Title: Mus musculus Pip5k1c Phosphatidylinositol 4-phosphate 5-kinase type-1 gamma

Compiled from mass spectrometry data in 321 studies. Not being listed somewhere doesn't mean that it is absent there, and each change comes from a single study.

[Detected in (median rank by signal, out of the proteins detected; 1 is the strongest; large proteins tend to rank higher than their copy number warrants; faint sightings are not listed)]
olfactory bulb | no. 480 of 3600 (3 studies, 470 to 740)
lung tumor | no. 620 of 5500 (1 study)
prefrontal cortex | no. 660 of 5600 (4 studies, 360 to 690)
cerebral cortex | no. 610 of 4500 (15 studies, middle half 500 to 710)
hippocampus | no. 610 of 4100 (44 studies, middle half 490 to 850)
cortex | no. 500 of 2500 (5 studies, 390 to 2700)
corpus callosum | no. 710 of 5100 (2 studies, 580 to 840)
striatum | no. 700 of 4900 (10 studies, middle half 570 to 780)
thalamus | no. 720 of 5200 (2 studies, 520 to 900)
midbrain | no. 740 of 5100 (1 study)
frontal cortex | no. 680 of 4200 (3 studies, 640 to 810)
medial prefrontal cortex | no. 520 of 2400 (1 study)
brain | no. 780 of 4700 (44 studies, middle half 630 to 960)
mixed forebrain culture | no. 680 of 3300 (1 study)
cultured hippocampal neurons | no. 790 of 4400 (1 study)
ventral tegmental area | no. 810 of 3200 (1 study)
motor cortex | no. 680 of 2100 (1 study)
forebrain | no. 1000 of 4700 (2 studies, 470 to 1600)
Purkinje cells | no. 790 of 2600 (1 study)
nucleus accumbens | no. 640 of 1700 (4 studies, 540 to 770)
C2C12 cells | no. 1400 of 7200 (1 study)
hippocampal neurons | no. 1500 of 8000 (1 study)
cerebellum | no. 1100 of 3500 (12 studies, middle half 790 to 1400)
hypothalamus | no. 1100 of 3900 (7 studies, 740 to 1200)
hippocampal CA pyramidal cell layer | no. 1100 of 3800 (1 study)
hippocampal graft (Homo sapiens with Mus musculus) | no. 1700 of 7600 (1 study)
liver endothelial cells | no. 1200 of 4100 (1 study)
mast cells | no. 1600 of 6600 (1 study)
brainstem | no. 1400 of 5000 (2 studies, 940 to 1800)
dentate gyrus | no. 1200 of 3800 (2 studies, 970 to 1500)
liver sinusoidal endothelial cells | no. 1700 of 6500 (1 study)
caudate putamen | no. 790 of 1500 (1 study)
kidney glomerulus | no. 2000 of 8800 (1 study)
cortico-hippocampal neurons | no. 1300 of 3800 (1 study)
circle of Willis | no. 1400 of 4000 (1 study)
neural retina | no. 1700 of 6200 (2 studies)
peripheral nerve | no. 1200 of 2900 (1 study)
cortical astrocytes | no. 1900 of 6500 (1 study)
cortical neurons | no. 1700 of 5200 (8 studies, middle half 1500 to 1900)
forebrain excitatory neurons | no. 1600 of 4700 (1 study)
primary neurons | no. 2300 of 9200 (1 study)
gonadal white adipocytes | no. 2100 of 7600 (1 study)
dentate gyrus granule cell layer | no. 1500 of 3700 (1 study)
tenocytes | no. 2000 of 6200 (1 study)
medial forebrain bundle | no. 980 of 1500 (1 study)
Hoxb8-derived macrophages | no. 1700 of 4300 (1 study)
hippocampal slice culture | no. 1100 of 1700 (1 study)
cortical neurons (Mus musculus with West Nile virus) | no. 1800 of 4800 (1 study)
sciatic nerve | no. 2000 of 5500 (6 studies, 1500 to 3900)
retina | no. 1900 of 4500 (9 studies, middle half 1200 to 2000)
B cells | no. 2400 of 7000 (2 studies, 1800 to 3100)
glomeruli | no. 2900 of 9700 (1 study)
bone marrow-derived macrophages | no. 2400 of 6300 (6 studies, 1900 to 3500)
dorsal root ganglion | no. 3000 of 8800 (2 studies, 1100 to 4900)
N9 microglia | no. 2500 of 6300 (1 study)
spinal cord | no. 1900 of 3400 (4 studies, 1800 to 1900)
muscle stem cells | no. 2700 of 6900 (1 study)
mini-oocytes | no. 2600 of 6000 (1 study)
preosteoclasts | no. 2500 of 5600 (1 study)
cultured microglia | no. 2900 of 7000 (1 study)
microglia | no. 2900 of 6700 (4 studies, 1100 to 3900)
cardiac outflow tract | no. 2800 of 6200 (1 study)
lung | no. 3200 of 7400 (8 studies, middle half 2400 to 3900)
macrophages | no. 2700 of 5500 (2 studies, 2400 to 3100)
immortalized bone marrow-derived macrophages | no. 2400 of 4300 (2 studies, 2300 to 2600)
spinal cord macrophages | no. 3400 of 8400 (1 study)
glomerular endothelial cells | no. 2400 of 4000 (1 study)
thoracic aorta | no. 3400 of 7900 (1 study)
MutuDC cells | no. 3100 of 6400 (1 study)
quadriceps muscle | no. 2500 of 4000 (1 study)
full-grown oocytes | no. 2600 of 4200 (1 study)
marginal zone B cells | no. 2800 of 4900 (1 study)
splenic marginal zone B cells | no. 2800 of 4900 (1 study)
activated B cells | no. 3500 of 7800 (2 studies, 2400 to 4700)
podocytes | no. 3500 of 7400 (1 study)
mesangial cells | no. 2400 of 3500 (1 study)
subcutaneous white adipose tissue | no. 3100 of 5900 (2 studies, 2100 to 4200)
cancer-associated fibroblasts | no. 3000 of 5500 (1 study)
peritoneal macrophages | no. 3400 of 6800 (1 study)
kidney | no. 3700 of 7900 (5 studies, 2800 to 5100)
neuroblastoma tumor | no. 3800 of 8200 (2 studies, 2900 to 4600)
heart left ventricle | no. 3000 of 5100 (1 study)
epididymal white adipose tissue | no. 3100 of 5300 (2 studies, 2200 to 4000)
NSC-34 cells | no. 3500 of 6300 (1 study)
blood myeloid cells | no. 3400 of 6000 (1 study)
lung neutrophils | no. 2800 of 4200 (1 study)
bone marrow | no. 3900 of 7600 (2 studies, 3700 to 4000)
liver | no. 3500 of 6200 (15 studies, middle half 3000 to 4100)
spleen | no. 4000 of 7800 (8 studies, middle half 3400 to 4800)
glomerulus | no. 3200 of 5000 (2 studies, 2200 to 4200)
bone marrow inflammatory monocytes | no. 3700 of 6700 (1 study)
ML-1 cells | no. 3800 of 7000 (1 study)
liver-recruited macrophages | no. 3200 of 4600 (1 study)
diaphragm | no. 3600 of 6100 (1 study)
visceral adipose tissue | no. 4400 of 8700 (1 study)
stomach | no. 4100 of 7700 (3 studies, 3800 to 4500)
activated CD4+ T cells | no. 3300 of 4800 (1 study)
fibroblasts | no. 4300 of 7900 (1 study)
neocortex | no. 3400 of 5100 (1 study)
CD8+ T cells | no. 4200 of 7700 (4 studies, 4000 to 4600)
IMG microglial cells | no. 4300 of 7800 (2 studies, 3800 to 4700)
RAW264.7 cells | no. 3600 of 5300 (3 studies, 1600 to 4300)
subcutaneous adipose tissue | no. 4700 of 8700 (1 study)
E0771 cells | no. 3900 of 6000 (1 study)
lymph node T cells | no. 4300 of 7000 (1 study)
CD4+ T cells | no. 4400 of 7100 (2 studies, 4000 to 4700)
colon | no. 4700 of 8200 (2 studies, 4500 to 5000)
kidney tubules | no. 4300 of 6600 (1 study)
brown adipose tissue | no. 4900 of 7900 (1 study)
embryonic fibroblasts | no. 4800 of 7700 (5 studies, 3200 to 5500)
splenic red pulp macrophages | no. 4500 of 6400 (1 study)
large intestine | no. 4800 of 7300 (1 study)
spinal cord stem cell cultures | no. 4900 of 7700 (1 study)
embryonic stem cells | no. 4700 of 6800 (5 studies, 1600 to 5000)
somites | no. 4900 of 7500 (1 study)
anterior presomitic mesoderm | no. 5000 of 7500 (1 study)
ovary | no. 5100 of 7900 (1 study)
skeletal muscle | no. 5100 of 7500 (2 studies, 4300 to 5900)
MIN6 cells | no. 5400 of 8300 (1 study)
thymus | no. 5400 of 7900 (2 studies, 5400 to 5500)
blood progenitor cells | no. 5700 of 8300 (1 study)

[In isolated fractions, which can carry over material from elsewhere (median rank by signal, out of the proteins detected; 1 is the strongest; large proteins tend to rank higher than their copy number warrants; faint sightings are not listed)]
hippocampus, cytosol | no. 510 of 7800 (1 study)
cerebral cortex, synaptoneurosomes | no. 460 of 5500 (2 studies, 390 to 520)
hippocampus, FACS-sorted mossy fiber synaptosomes | no. 330 of 2400 (1 study)
cerebral cortex, cytosol | no. 620 of 8200 (1 study)
cerebral cortex, synaptosomes | no. 580 of 6400 (2 studies, 540 to 610)
synaptosomes | no. 470 of 2300 (2 studies, 410 to 520)
hippocampus, synaptosomes | no. 700 of 5000 (3 studies, 580 to 730)
striatum synaptosomes, synaptosomes | no. 510 of 2500 (1 study)
brain, synaptoneurosomes | no. 700 of 4300 (1 study)
brain, membranes | no. 700 of 3900 (3 studies, 490 to 970)
striatum, synaptosomes | no. 1000 of 7800 (1 study)
frontal cortex, synaptosomes | no. 630 of 2800 (1 study)
hippocampus, autophagic vesicles | no. 540 of 1800 (1 study)
cortical neuron neurites, neurites | no. 880 of 4500 (1 study)
brain, mitochondria | no. 770 of 3100 (1 study)
inferior colliculus, synaptosome-enriched P2 fraction | no. 1000 of 4700 (1 study)
hippocampus, P2 membrane fraction | no. 850 of 2900 (1 study)
brain, extracellular vesicles | no. 990 of 3700 (1 study)
brain, synaptic vesicles | no. 910 of 3100 (1 study)
C2C12 cells, cytoplasm | no. 1500 of 6900 (1 study)
spinal cord, insoluble fraction | no. 1100 of 3800 (1 study)
cortical neuron soma, soma | no. 1500 of 5800 (1 study)

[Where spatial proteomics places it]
plasma membrane | cortical neurons, E14TG2a cells

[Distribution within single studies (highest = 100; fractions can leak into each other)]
brain 100, liver 26, kidney 24
cultured microglia 100, microglia 13, BV-2 cells 11
brain 100, liver 19, kidney 16
brain 100, spleen 14, subcutaneous white adipose tissue 10, lung 10, down to liver 4
dorsal spinal cord 100, dorsal root ganglion 81, sciatic nerve 31
frontal cortex 100, hippocampus 92, striatum 78, olfactory bulb 78, down to cerebellum 50
fractions of 4T1 cells: small extracellular vesicles 100, blebbisomes 65, motile vesicles 58, large extracellular vesicles 28, down to 2800 g pellet 15

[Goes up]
anti-CD40 (40 h) vs naive [B cells purified from lymph nodes of adult C57BL/6 mice]: 2× (n=3)
anti-IgM (40 h) vs naive [B cells purified from lymph nodes of adult C57BL/6 mice]: 3× (n=3)
anti-IgM + anti-CD40 (40 h) vs naive [B cells purified from lymph nodes of adult C57BL/6 mice]: 2× (n=3)
anti-IgM + anti-CD40 + IL-4 (40 h) vs naive [B cells purified from lymph nodes of adult C57BL/6 mice]: 1.5× (n=3)
anti-IgM + IL-4 (40 h) vs naive [B cells purified from lymph nodes of adult C57BL/6 mice]: 1.6× (n=3)
Compound 27 Elovl1 inhibitor (5 days) vs vehicle [cytoplasmic fraction of bone marrow cells from INR leukemic mice co-cultured with bone marrow endothelial cells]: 2.3× (n=3)
4 weeks vs 1 week of age [brain of C57BL/6J mice]: 2.5× (n=9)
day 3 vs day 0 of reprogramming, CYLD-deficient [mouse embryonic fibroblasts and early iPSC colonies during reprogramming with Yamanaka factors]: 1.9× (n=3)

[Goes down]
TLR9 ligand added vs none, in wild-type B cells stimulated with anti-IgM and anti-CD40 [splenic CD23+ B cells from mice, purified and stimulated in vitro]: 2× (n=4)
TLR9 ligand added vs none, in Rock1 knockout B cells stimulated with anti-IgM and anti-CD40 [splenic CD23+ B cells from mice, purified and stimulated in vitro]: 1.7× (n=4)
DSS colitis day 80 vs healthy [decellularized extracellular matrix of colon from mice]: 2.1× (n=5)
Usp30 knockout vs wild type, IL-2 maintained [in vitro activated cytotoxic T lymphocytes from mouse, maintained in IL-2]: 1.6× (n=4)
Neisseria OMVs (50 µg/mL, 24 h) vs PBS [mouse macrophages in culture]: 2.1× (n=3)
24 h 2D culture of primary hepatocytes vs whole liver [primary hepatocytes isolated from liver of adult male C57BL/6NTac mice and 2D-cultured vs liver of adult male C57BL/6NTac mice]: quantified only in Liver (n=8)
Mfn2 knockout vs control, at 8 weeks [YFP-high sorted Purkinje neurons of mice]: 2.1× (n=3)
LPS vs untreated, in ROSA control knockout cells [RAW264.7-Dox-Cas9 mouse macrophage cells with Cas9 induced by doxycycline]: 3.9× (n=3)
glutamatergic neuron-specific Fbxo7 knockout vs wild type [synaptic membrane fraction from striatum of mice]: 1.9× (n=3)

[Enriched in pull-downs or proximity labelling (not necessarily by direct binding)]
poly-dG pull-down vs poly-dA pull-down [biotin-poly-dG (15-mer) pull-downs from brain lysate of 16-week-old C57BL/6J mice vs biotin-poly-dA (15-mer) pull-downs from brain lysate of 16-week-old C57BL/6J mice]: 12× (n=2)
APEX2-CDK3 proximity labeling vs control AAV [biotin-phenol proximity-labeled streptavidin pull-downs from AAV-infected primary mouse cortical neurons]: 3.7× (n=3)
APEX2 labeling vs APEX2-negative control [streptavidin pull-downs from medial forebrain bundle of adult mice with APEX2 expressed in dopaminergic neurons]: 2.8× (n=4)
B2 SINE 5' fragment RNA pull-down vs biotin-only pull-down [sciatic nerve axoplasm of mice, pulled down with biotinylated RNA]: 3.4× (n=3)
B2 SINE 3' fragment RNA pull-down vs biotin-only pull-down [sciatic nerve axoplasm of mice, pulled down with biotinylated RNA]: 2.9× (n=3)
APEX2 labeling vs APEX2-negative control [streptavidin pull-downs from striatum of adult mice with APEX2 expressed in dopaminergic neurons]: 6.5× (n=4)
Anxa1-Cre APEX2 pull-down vs Cre-negative control, Lrrk2 G2019S vehicle [streptavidin pull-downs of APEX2-biotinylated proteins from the substantia nigra pars compacta of adult mice with Anxa1-Cre-targeted dopamine neurons]: 8.2× (n=3)

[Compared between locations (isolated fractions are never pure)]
MoVes vs small EVs [extracellular vesicles from mouse 4T1 breast cancer cells]: 1.5× lower (n=3)
brain capillary fraction vs whole brain lysate [Mus musculus]: 1.7× lower (n=4)
isolated brain endothelial cells vs full brain tissue [Mus musculus]: 93× lower (n=4)
cerebellum vs frontal cortex [Mus musculus]: 2× lower (n=8)
kidney vs brain [Mus musculus]: 4.3× lower (n=2)
kidney vs brain [Mus musculus]: 6.3× lower (n=2)
liver vs brain [Mus musculus]: 3.8× lower (n=2)
liver vs brain [Mus musculus]: 5.2× lower (n=2)
TIS vs parental cell lysate [Mus musculus T-cell blasts]: quantified only in CD4 TIS (n=3)
exosomes vs parental cell lysate [Mus musculus T-cell blasts]: quantified only in CD4 exosomes (n=3)
TIS vs parental cell lysate [Mus musculus T-cell blasts]: quantified only in CD8 TIS (n=3)

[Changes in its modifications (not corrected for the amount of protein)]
S475 phosphorylation (O70161): high KCl (56 mM, 5 min) vs low KCl (5.6 mM, 5 min) [cultured hippocampal neurons from mouse embryos (DIV21)]: 2× lower (n=4)
S554 phosphorylation (O70161): JAK2 V617F vs wild-type JAK2, both untreated [mouse Ba/F3 pro-B cells expressing JAK2]: 2.8× higher (n=4)
S554 phosphorylation (O70161): Ybx1 shRNA knockdown vs non-targeting shRNA [mouse Ba/F3 pro-B cells expressing JAK2 V617F]: 7.7× higher (n=4)
S554 phosphorylation (O70161): HBSS starvation (1 h) vs fed DMEM, in ULK1-re-expressing cells [ULK1/ULK2 double knockout mouse embryonic fibroblasts]: 2.1× lower (n=5)
S555 phosphorylation (O70161): Ybx1 shRNA knockdown vs non-targeting shRNA [mouse Ba/F3 pro-B cells expressing JAK2 V617F]: 1.7× lower (n=4)
T552 phosphorylation (O70161): HBSS starvation (1 h) vs fed DMEM, in ULK1-re-expressing cells [ULK1/ULK2 double knockout mouse embryonic fibroblasts]: 2.3× lower (n=5)